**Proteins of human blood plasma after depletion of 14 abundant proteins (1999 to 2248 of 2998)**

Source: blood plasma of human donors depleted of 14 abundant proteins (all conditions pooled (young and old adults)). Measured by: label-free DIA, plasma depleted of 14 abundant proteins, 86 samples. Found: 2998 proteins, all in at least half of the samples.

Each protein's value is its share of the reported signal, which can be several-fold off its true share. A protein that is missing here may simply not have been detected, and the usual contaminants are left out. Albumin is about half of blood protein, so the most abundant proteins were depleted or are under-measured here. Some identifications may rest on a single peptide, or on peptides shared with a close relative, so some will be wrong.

* PLCB2 (1-phosphatidylinositol 4,5-bisphosphate phosphodiesterase beta-2) [Q00722] | 0.57 ppm
* PCDHGA10 (Protocadherin gamma-A10) [Q9Y5H3] | 0.57 ppm
* CYB5R3 (NADH-cytochrome b5 reductase 3) [P00387] | 0.56 ppm, found in 84 of 86
* B4GALNT1 (Beta-1,4 N-acetylgalactosaminyltransferase 1) [Q00973] | 0.56 ppm
* CHI3L2 (Chitinase-3-like protein 2) [Q15782] | 0.56 ppm, found in 67 of 86
* CHMP4B (Charged multivesicular body protein 4b) [Q9H444] | 0.56 ppm
* COL4A2 (Collagen alpha-2(IV) chain) [P08572] | 0.56 ppm
* GNB2 (Guanine nucleotide-binding protein G(I)/G(S)/G(T) subunit beta-2) [P62879] | 0.56 ppm
* ESM1 (Endothelial cell-specific molecule 1) [Q9NQ30] | 0.56 ppm
* IGF1R (Insulin-like growth factor 1 receptor) [P08069] | 0.56 ppm, found in 85 of 86
* PBDC1 (Protein PBDC1) [Q9BVG4] | 0.56 ppm, found in 71 of 86
* SRSF4/SRSF5/SRSF6 (Serine/arginine-rich splicing factor 4) [Q08170] | 0.56 ppm, found in 77 of 86
* CMBL (Carboxymethylenebutenolidase homolog) [Q96DG6] | 0.56 ppm
* GUCY1A1 (Guanylate cyclase soluble subunit alpha-1) [Q02108] | 0.56 ppm
* EPB41 (Protein 4.1) [P11171] | 0.56 ppm
* HNRNPC (Heterogeneous nuclear ribonucleoproteins C1/C2) [P07910] | 0.56 ppm, found in 84 of 86
* AP3B1 (AP-3 complex subunit beta-1) [O00203] | 0.55 ppm, found in 85 of 86
* CBLN3 (Cerebellin-3) [Q6UW01] | 0.55 ppm, found in 77 of 86
* XPO1 (Exportin-1) [O14980] | 0.55 ppm
* FKBP9 (Peptidyl-prolyl cis-trans isomerase FKBP9) [O95302] | 0.55 ppm
* MPIG6B (Megakaryocyte and platelet inhibitory receptor G6b) [O95866] | 0.55 ppm, found in 83 of 86
* STAT5B (Signal transducer and activator of transcription 5B) [P51692] | 0.55 ppm
* RASA3 (Ras GTPase-activating protein 3) [Q14644] | 0.55 ppm
* PDIA5 (Protein disulfide-isomerase A5) [Q14554] | 0.55 ppm, found in 85 of 86
* PI3 (Elafin) [P19957] | 0.55 ppm
* TM2D3 (TM2 domain-containing protein 3) [Q9BRN9] | 0.55 ppm, found in 80 of 86
* ECE1 (Endothelin-converting enzyme 1) [P42892] | 0.55 ppm
* EIF3G (Eukaryotic translation initiation factor 3 subunit G) [O75821] | 0.55 ppm
* ADD1 (Alpha-adducin) [P35611] | 0.55 ppm
* ENPP7 (Ectonucleotide pyrophosphatase/phosphodiesterase family member 7) [Q6UWV6] | 0.55 ppm, found in 76 of 86
* TREML2 (Trem-like transcript 2 protein) [Q5T2D2] | 0.54 ppm, found in 45 of 86
* NMI (N-myc-interactor) [Q13287] | 0.54 ppm
* VWCE (von Willebrand factor C and EGF domain-containing protein) [Q96DN2] | 0.54 ppm, found in 85 of 86
* ACOX1 (Peroxisomal acyl-coenzyme A oxidase 1) [Q15067] | 0.54 ppm, found in 83 of 86
* PNLIPRP2 (Pancreatic lipase-related protein 2) [P54317] | 0.54 ppm, found in 74 of 86
* ITGA11 (Integrin alpha-11) [Q9UKX5] | 0.54 ppm, found in 85 of 86
* SCARF2 (Scavenger receptor class F member 2) [Q96GP6] | 0.54 ppm, found in 83 of 86
* FGD3 (FYVE, RhoGEF and PH domain-containing protein 3) [Q5JSP0] | 0.54 ppm
* PDAP1 (28 kDa heat- and acid-stable phosphoprotein) [Q13442] | 0.54 ppm, found in 84 of 86
* EIF5 (Eukaryotic translation initiation factor 5) [P55010] | 0.54 ppm, found in 83 of 86
* PRG3 (Proteoglycan 3) [Q9Y2Y8] | 0.54 ppm, found in 70 of 86
* YKT6 (Synaptobrevin homolog YKT6) [O15498] | 0.54 ppm
* IPO7 (Importin-7) [O95373] | 0.54 ppm
* GGT5 (Glutathione hydrolase 5 proenzyme) [P36269] | 0.54 ppm
* FN3K (Fructosamine-3-kinase) [Q9H479] | 0.54 ppm, found in 76 of 86
* ADK (Adenosine kinase) [P55263] | 0.54 ppm, found in 85 of 86
* AGER (Advanced glycosylation end product-specific receptor) [Q15109] | 0.54 ppm, found in 47 of 86
* GLUD1 (Glutamate dehydrogenase 1, mitochondrial) [P00367] | 0.54 ppm, found in 84 of 86
* PCDH19 (Protocadherin-19) [Q8TAB3] | 0.54 ppm, found in 83 of 86
* GPS1 (COP9 signalosome complex subunit 1) [Q13098] | 0.53 ppm
* PPP1R12A (Protein phosphatase 1 regulatory subunit 12A) [O14974] | 0.53 ppm
* HNRNPA1 (Heterogeneous nuclear ribonucleoprotein A1) [P09651] | 0.53 ppm
* DNASE1L1 (Deoxyribonuclease-1-like 1) [P49184] | 0.53 ppm, found in 74 of 86
* ADAM22 (Disintegrin and metalloproteinase domain-containing protein 22) [Q9P0K1] | 0.53 ppm, found in 82 of 86
* EPB41L3 (Band 4.1-like protein 3) [Q9Y2J2] | 0.53 ppm
* PHYKPL (5-phosphohydroxy-L-lysine phospho-lyase) [Q8IUZ5] | 0.53 ppm
* ARSG (Arylsulfatase G) [Q96EG1] | 0.53 ppm, found in 84 of 86
* PGM2L1 (Glucose 1,6-bisphosphate synthase) [Q6PCE3] | 0.53 ppm, found in 85 of 86
* SDCBP (Syntenin-1) [O00560] | 0.53 ppm
* CSNK2A1 (Casein kinase II subunit alpha) [P68400] | 0.53 ppm, found in 81 of 86
* ADA (Adenosine deaminase) [P00813] | 0.53 ppm
* PSMC6 (26S proteasome regulatory subunit 10B) [P62333] | 0.53 ppm
* DSP (Desmoplakin) [P15924] | 0.52 ppm, found in 85 of 86
* MIA (Melanoma-derived growth regulatory protein) [Q16674] | 0.52 ppm, found in 62 of 86
* METAP1 (Methionine aminopeptidase 1) [P53582] | 0.52 ppm, found in 67 of 86
* HDHD2 (Haloacid dehalogenase-like hydrolase domain-containing protein 2) [Q9H0R4] | 0.52 ppm
* ANXA2 (Annexin A2) [P07355] | 0.52 ppm
* ACYP2 (Acylphosphatase-2) [P14621] | 0.52 ppm, found in 81 of 86
* SNX2 (Sorting nexin-2) [O60749] | 0.52 ppm
* GUK1 (Guanylate kinase) [Q16774] | 0.52 ppm, found in 73 of 86
* AHNAK2 (Protein AHNAK2) [Q8IVF2] | 0.52 ppm, found in 64 of 86
* IGLV1-51 (Immunoglobulin lambda variable 1-51) [P01701] | 0.52 ppm, found in 85 of 86
* CDHR1 (Cadherin-related family member 1) [Q96JP9] | 0.51 ppm
* RACK1 (Small ribosomal subunit protein RACK1) [P63244] | 0.51 ppm
* TWSG1 (Twisted gastrulation protein homolog 1) [Q9GZX9] | 0.51 ppm, found in 85 of 86
* FBP1 (Fructose-1,6-bisphosphatase 1) [P09467] | 0.51 ppm
* PRXL2B (Prostamide/prostaglandin F synthase) [Q8TBF2] | 0.51 ppm, found in 81 of 86
* EFNB2 (Ephrin-B2) [P52799] | 0.51 ppm
* GLA (Alpha-galactosidase A) [P06280] | 0.51 ppm
* IDE (Insulin-degrading enzyme) [P14735] | 0.51 ppm
* LAMA5 (Laminin subunit alpha-5) [O15230] | 0.51 ppm
* PTPN1 (Tyrosine-protein phosphatase non-receptor type 1) [P18031] | 0.51 ppm
* SLAIN2 (SLAIN motif-containing protein 2) [Q9P270] | 0.51 ppm, found in 85 of 86
* PSMD6 (26S proteasome non-ATPase regulatory subunit 6) [Q15008] | 0.51 ppm
* GSK3A (Glycogen synthase kinase-3 alpha) [P49840] | 0.51 ppm, found in 78 of 86
* CHST11 (Carbohydrate sulfotransferase 11) [Q9NPF2] | 0.51 ppm
* AGR3 (Anterior gradient protein 3) [Q8TD06] | 0.51 ppm
* SHMT1 (Serine hydroxymethyltransferase, cytosolic) [P34896] | 0.51 ppm
* HMGCS1 (Hydroxymethylglutaryl-CoA synthase, cytoplasmic) [Q01581] | 0.5 ppm, found in 81 of 86
* SCUBE2 (Signal peptide, CUB and EGF-like domain-containing protein 2) [Q9NQ36] | 0.5 ppm
* TFR2 (Transferrin receptor protein 2) [Q9UP52] | 0.5 ppm, found in 85 of 86
* FAM20B (Glycosaminoglycan xylosylkinase) [O75063] | 0.5 ppm
* NPM1 (Nucleophosmin) [P06748] | 0.5 ppm, found in 69 of 86
* H2BC12/H2BC12L/H2BC5/… (Histone H2B type 1-K) [O60814] | 0.5 ppm, found in 79 of 86
* NFASC (Neurofascin) [O94856] | 0.5 ppm
* LRRC47 (Leucine-rich repeat-containing protein 47) [Q8N1G4] | 0.5 ppm
* ANGPTL7 (Angiopoietin-related protein 7) [O43827] | 0.5 ppm, found in 82 of 86
* PRPSAP1 (Phosphoribosyl pyrophosphate synthase-associated protein 1) [Q14558] | 0.5 ppm, found in 77 of 86
* MFNG (Beta-1,3-N-acetylglucosaminyltransferase manic fringe) [O00587] | 0.5 ppm
* GRK2 (Beta-adrenergic receptor kinase 1) [P25098] | 0.5 ppm, found in 85 of 86
* USP47 (Ubiquitin carboxyl-terminal hydrolase 47) [Q96K76] | 0.5 ppm
* TPD52L2 (Tumor protein D54) [O43399] | 0.5 ppm
* IGHV3-23 (Immunoglobulin heavy variable 3-23) [P01764] | 0.5 ppm, found in 84 of 86
* AMDHD2 (N-acetylglucosamine-6-phosphate deacetylase) [Q9Y303] | 0.5 ppm
* EIF3A (Eukaryotic translation initiation factor 3 subunit A) [Q14152] | 0.5 ppm, found in 83 of 86
* ITGB4 (Integrin beta-4) [P16144] | 0.49 ppm
* SDC4 (Syndecan-4) [P31431] | 0.49 ppm, found in 83 of 86
* NPTX2 (Neuronal pentraxin-2) [P47972] | 0.49 ppm, found in 85 of 86
* HLA-DPB1 (HLA class II histocompatibility antigen, DP beta 1 chain) [P04440] | 0.49 ppm, found in 84 of 86
* PRSS27 (Serine protease 27) [Q9BQR3] | 0.49 ppm, found in 76 of 86
* DNM1 (Dynamin-1) [Q05193] | 0.49 ppm, found in 81 of 86
* KIRREL1 (Kin of IRRE-like protein 1) [Q96J84] | 0.49 ppm, found in 84 of 86
* IFI30 (Gamma-interferon-inducible lysosomal thiol reductase) [P13284] | 0.49 ppm, found in 85 of 86
* CDH8 (Cadherin-8) [P55286] | 0.49 ppm, found in 84 of 86
* PCDHB15 (Protocadherin beta-15) [Q9Y5E8] | 0.49 ppm, found in 73 of 86
* GCNT1 (Beta-1,3-galactosyl-O-glycosyl-glycoprotein beta-1,6-N-acetylglucosaminyltransferase) [Q02742] | 0.49 ppm
* BMP4 (Bone morphogenetic protein 4) [P12644] | 0.48 ppm, found in 66 of 86
* EIF4G2 (Eukaryotic translation initiation factor 4 gamma 2) [P78344] | 0.48 ppm, found in 83 of 86
* EPHB3 (Ephrin type-B receptor 3) [P54753] | 0.48 ppm
* IGLV3-9 (Immunoglobulin lambda variable 3-9) [A0A075B6K5] | 0.48 ppm, found in 79 of 86
* PSMC2 (26S proteasome regulatory subunit 7) [P35998] | 0.48 ppm, found in 81 of 86
* NRBP1 (Nuclear receptor-binding protein) [Q9UHY1] | 0.48 ppm
* GOT2 (Aspartate aminotransferase, mitochondrial) [P00505] | 0.48 ppm
* PPP1R9B (Neurabin-2) [Q96SB3] | 0.48 ppm, found in 85 of 86
* GMPPB (Mannose-1-phosphate guanylyltransferase catalytic subunit beta) [Q9Y5P6] | 0.48 ppm, found in 83 of 86
* ASAP1 (Arf-GAP with SH3 domain, ANK repeat and PH domain-containing protein 1) [Q9ULH1] | 0.48 ppm
* PRDX3 (Thioredoxin-dependent peroxide reductase, mitochondrial) [P30048] | 0.48 ppm, found in 78 of 86
* AGL (Glycogen debranching enzyme) [P35573] | 0.48 ppm
* WDFY1 (WD repeat and FYVE domain-containing protein 1) [Q8IWB7] | 0.48 ppm
* PACS1 (Phosphofurin acidic cluster sorting protein 1) [Q6VY07] | 0.48 ppm
* LAMP3 (Lysosome-associated membrane glycoprotein 3) [Q9UQV4] | 0.48 ppm, found in 64 of 86
* GMDS (GDP-mannose 4,6 dehydratase) [O60547] | 0.48 ppm
* CCDC80 (Coiled-coil domain-containing protein 80) [Q76M96] | 0.48 ppm
* CLCA2 (Calcium-activated chloride channel regulator 2) [Q9UQC9] | 0.48 ppm
* BNIP2 (BCL2/adenovirus E1B 19 kDa protein-interacting protein 2) [Q12982] | 0.48 ppm, found in 83 of 86
* NAGK (N-acetyl-D-glucosamine kinase) [Q9UJ70] | 0.47 ppm
* CPOX (Oxygen-dependent coproporphyrinogen-III oxidase, mitochondrial) [P36551] | 0.47 ppm
* SCRN2 (Secernin-2) [Q96FV2] | 0.47 ppm, found in 85 of 86
* ANXA11 (Annexin A11) [P50995] | 0.47 ppm, found in 85 of 86
* LDLRAP1 (Low density lipoprotein receptor adapter protein 1) [Q5SW96] | 0.47 ppm, found in 79 of 86
* PRDX4 (Peroxiredoxin-4) [Q13162] | 0.47 ppm
* FCRL1 (Fc receptor-like protein 1) [Q96LA6] | 0.47 ppm
* EIF1AY (Eukaryotic translation initiation factor 1A, Y-chromosomal) [O14602] | 0.47 ppm, found in 83 of 86
* TOR1B (Torsin-1B) [O14657] | 0.47 ppm
* CRELD2 (Protein disulfide isomerase CRELD2) [Q6UXH1] | 0.47 ppm, found in 85 of 86
* PLXNC1 (Plexin-C1) [O60486] | 0.47 ppm
* MVD (Diphosphomevalonate decarboxylase) [P53602] | 0.47 ppm, found in 84 of 86
* UNC5C (Netrin receptor UNC5C) [O95185] | 0.47 ppm, found in 85 of 86
* NCSTN (Nicastrin) [Q92542] | 0.47 ppm
* HHIPL1 (HHIP-like protein 1) [Q96JK4] | 0.47 ppm, found in 85 of 86
* NANS (N-acetylneuraminate-9-phosphate synthase) [Q9NR45] | 0.47 ppm, found in 78 of 86
* CA12 (Carbonic anhydrase 12) [O43570] | 0.47 ppm, found in 84 of 86
* CKMT1A (Creatine kinase U-type, mitochondrial) [P12532] | 0.47 ppm, found in 85 of 86
* CLCA4 (Calcium-activated chloride channel regulator 4) [Q14CN2] | 0.47 ppm
* ERP29 (Endoplasmic reticulum resident protein 29) [P30040] | 0.47 ppm, found in 78 of 86
* C1orf198 (Uncharacterized protein C1orf198) [Q9H425] | 0.47 ppm, found in 63 of 86
* PCNP (PEST proteolytic signal-containing nuclear protein) [Q8WW12] | 0.46 ppm, found in 84 of 86
* LIPA (Lysosomal acid lipase/cholesteryl ester hydrolase) [P38571] | 0.46 ppm, found in 84 of 86
* VIM (Vimentin) [P08670] | 0.46 ppm
* BZW2 (eIF5-mimic protein 1) [Q9Y6E2] | 0.46 ppm
* NPLOC4 (Nuclear protein localization protein 4 homolog) [Q8TAT6] | 0.46 ppm
* ADGRA2 (Adhesion G protein-coupled receptor A2) [Q96PE1] | 0.46 ppm, found in 65 of 86
* IGSF10 (Immunoglobulin superfamily member 10) [Q6WRI0] | 0.46 ppm, found in 85 of 86
* NCKAP1L (Nck-associated protein 1-like) [P55160] | 0.46 ppm
* SLITRK3 (SLIT and NTRK-like protein 3) [O94933] | 0.46 ppm, found in 77 of 86
* CSE1L (Exportin-2) [P55060] | 0.46 ppm, found in 81 of 86
* SUGT1 (Protein SGT1 homolog) [Q9Y2Z0] | 0.46 ppm, found in 83 of 86
* CARHSP1 (Calcium-regulated heat-stable protein 1) [Q9Y2V2] | 0.46 ppm, found in 82 of 86
* TTC27 (Tetratricopeptide repeat protein 27) [Q6P3X3] | 0.46 ppm, found in 80 of 86
* ROCK1 (Rho-associated protein kinase 1) [Q13464] | 0.45 ppm
* MYL1 (Myosin light chain 1/3, skeletal muscle isoform) [P05976] | 0.45 ppm
* KIF5B (Kinesin-1 heavy chain) [P33176] | 0.45 ppm
* CTRB2 (Chymotrypsinogen B2) [Q6GPI1] | 0.45 ppm, found in 77 of 86
* DCTN1 (Dynactin subunit 1) [Q14203] | 0.45 ppm, found in 85 of 86
* GGACT (Gamma-glutamylaminecyclotransferase) [Q9BVM4] | 0.45 ppm, found in 47 of 86
* JPT2 (Jupiter microtubule associated homolog 2) [Q9H910] | 0.45 ppm, found in 80 of 86
* ELOC (Elongin-C) [Q15369] | 0.45 ppm
* LAMTOR4 (Ragulator complex protein LAMTOR4) [Q0VGL1] | 0.45 ppm, found in 59 of 86
* TRIP10 (Cdc42-interacting protein 4) [Q15642] | 0.45 ppm
* ACAA1 (3-ketoacyl-CoA thiolase, peroxisomal) [P09110] | 0.45 ppm, found in 85 of 86
* FZD8 (Frizzled-8) [Q9H461] | 0.45 ppm
* TMA7 (Translation machinery-associated protein 7) [Q9Y2S6] | 0.44 ppm, found in 46 of 86
* SCP2 (Sterol carrier protein 2) [P22307] | 0.44 ppm
* NMT1 (Glycylpeptide N-tetradecanoyltransferase 1) [P30419] | 0.44 ppm, found in 81 of 86
* HS3ST3B1/HS3ST3A1 (Heparan sulfate glucosamine 3-O-sulfotransferase 3B1) [Q9Y662] | 0.44 ppm, found in 84 of 86
* ATL2 (Atlastin-2) [Q8NHH9] | 0.44 ppm, found in 73 of 86
* RPLP0 (Large ribosomal subunit protein uL10) [P05388] | 0.44 ppm, found in 85 of 86
* ENOPH1 (Enolase-phosphatase E1) [Q9UHY7] | 0.44 ppm, found in 76 of 86
* DCTN4 (Dynactin subunit 4) [Q9UJW0] | 0.44 ppm
* SEMA6B (Semaphorin-6B) [Q9H3T3] | 0.44 ppm, found in 85 of 86
* MFAP4 (Microfibril-associated glycoprotein 4) [P55083] | 0.44 ppm, found in 67 of 86
* COL6A6 (Collagen alpha-6(VI) chain) [A6NMZ7] | 0.44 ppm
* TOM1L2 (TOM1-like protein 2) [Q6ZVM7] | 0.44 ppm, found in 82 of 86
* KPNA4 (Importin subunit alpha-3) [O00629] | 0.43 ppm, found in 85 of 86
* ARPC1A (Actin-related protein 2/3 complex subunit 1A) [Q92747] | 0.43 ppm
* SERPINB13 (Serpin B13) [Q9UIV8] | 0.43 ppm
* TNFSF10 (Tumor necrosis factor ligand superfamily member 10) [P50591] | 0.43 ppm, found in 84 of 86
* INSR (Insulin receptor) [P06213] | 0.43 ppm
* ADAM15 (Disintegrin and metalloproteinase domain-containing protein 15) [Q13444] | 0.43 ppm
* SULT1A3/SULT1A4 (Sulfotransferase 1A3) [P0DMM9] | 0.43 ppm, found in 82 of 86
* LACTB2 (Endoribonuclease LACTB2) [Q53H82] | 0.43 ppm
* OVCA2 (Esterase OVCA2) [Q8WZ82] | 0.43 ppm, found in 83 of 86
* PSMD1 (26S proteasome non-ATPase regulatory subunit 1) [Q99460] | 0.43 ppm, found in 85 of 86
* RPS21 (Small ribosomal subunit protein eS21) [P63220] | 0.43 ppm, found in 80 of 86
* GMPS (GMP synthase [glutamine-hydrolyzing]) [P49915] | 0.43 ppm, found in 84 of 86
* RTCA (RNA 3'-terminal phosphate cyclase) [O00442] | 0.43 ppm
* VPS26B (Vacuolar protein sorting-associated protein 26B) [Q4G0F5] | 0.43 ppm
* AIMP1 (Aminoacyl tRNA synthase complex-interacting multifunctional protein 1) [Q12904] | 0.43 ppm, found in 85 of 86
* SNTB1 (Beta-1-syntrophin) [Q13884] | 0.43 ppm, found in 85 of 86
* CMIP (C-Maf-inducing protein) [Q8IY22] | 0.43 ppm, found in 83 of 86
* SPTB (Spectrin beta chain, erythrocytic) [P11277] | 0.43 ppm
* LYPLAL1 (Lysophospholipase-like protein 1) [Q5VWZ2] | 0.43 ppm, found in 84 of 86
* KAZALD1 (Kazal-type serine protease inhibitor domain-containing protein 1) [Q96I82] | 0.42 ppm, found in 83 of 86
* PRPSAP2 (Phosphoribosyl pyrophosphate synthase-associated protein 2) [O60256] | 0.42 ppm, found in 73 of 86
* GYG1 (Glycogenin-1) [P46976] | 0.42 ppm
* PFAS (Phosphoribosylformylglycinamidine synthase) [O15067] | 0.42 ppm, found in 85 of 86
* CCL15 (C-C motif chemokine 15) [Q16663] | 0.42 ppm, found in 85 of 86
* XXYLT1 (Xyloside xylosyltransferase 1) [Q8NBI6] | 0.42 ppm
* FBLN2 (Fibulin-2) [P98095] | 0.42 ppm
* HDGF (Hepatoma-derived growth factor) [P51858] | 0.42 ppm
* NCF1B/NCF1C/NCF1 (Putative neutrophil cytosol factor 1B) [A6NI72] | 0.42 ppm
* ATP6V1H (V-type proton ATPase subunit H) [Q9UI12] | 0.42 ppm, found in 70 of 86
* CLSTN3 (Calsyntenin-3) [Q9BQT9] | 0.42 ppm
* USO1 (General vesicular transport factor p115) [O60763] | 0.42 ppm, found in 85 of 86
* PRL (Prolactin) [P01236] | 0.42 ppm, found in 85 of 86
* PPP1CC (Serine/threonine-protein phosphatase PP1-gamma catalytic subunit) [P36873] | 0.41 ppm, found in 83 of 86
* SORT1 (Sortilin) [Q99523] | 0.41 ppm
* TSPAN14 (Tetraspanin-14) [Q8NG11] | 0.41 ppm, found in 81 of 86
* GUCY1B1 (Guanylate cyclase soluble subunit beta-1) [Q02153] | 0.41 ppm, found in 85 of 86
* CPNE2 (Copine-2) [Q96FN4] | 0.41 ppm
* BABAM1 (BRISC and BRCA1-A complex member 1) [Q9NWV8] | 0.41 ppm, found in 77 of 86
* PGM3 (Phosphoacetylglucosamine mutase) [O95394] | 0.41 ppm, found in 85 of 86
* FAT2 (Protocadherin Fat 2) [Q9NYQ8] | 0.41 ppm
* MEGF6 (Multiple epidermal growth factor-like domains protein 6) [O75095] | 0.41 ppm
* DERA (Deoxyribose-phosphate aldolase) [Q9Y315] | 0.41 ppm, found in 84 of 86
* SHOC2 (Leucine-rich repeat protein SHOC-2) [Q9UQ13] | 0.41 ppm, found in 83 of 86
* KALRN (Kalirin) [O60229] | 0.41 ppm
* CHPF (Chondroitin sulfate synthase 2) [Q8IZ52] | 0.41 ppm
* AP2A1 (AP-2 complex subunit alpha-1) [O95782] | 0.41 ppm
* FH (Fumarate hydratase, mitochondrial) [P07954] | 0.41 ppm, found in 84 of 86
* PEA15 (Astrocytic phosphoprotein PEA-15) [Q15121] | 0.41 ppm, found in 84 of 86
* GAPVD1 (GTPase-activating protein and VPS9 domain-containing protein 1) [Q14C86] | 0.41 ppm, found in 85 of 86
* ANP32A (Acidic leucine-rich nuclear phosphoprotein 32 family member A) [P39687] | 0.4 ppm, found in 68 of 86
* LIMA1 (LIM domain and actin-binding protein 1) [Q9UHB6] | 0.4 ppm, found in 85 of 86
* IDUA (Alpha-L-iduronidase) [P35475] | 0.4 ppm
* INPP1 (Inositol polyphosphate 1-phosphatase) [P49441] | 0.4 ppm, found in 81 of 86
* ACYP1 (Acylphosphatase-1) [P07311] | 0.4 ppm, found in 79 of 86
* RFESD (Rieske domain-containing protein) [Q8TAC1] | 0.4 ppm, found in 68 of 86
* RRAS (Ras-related protein R-Ras) [P10301] | 0.4 ppm, found in 76 of 86
* TGFBR2 (TGF-beta receptor type-2) [P37173] | 0.4 ppm, found in 85 of 86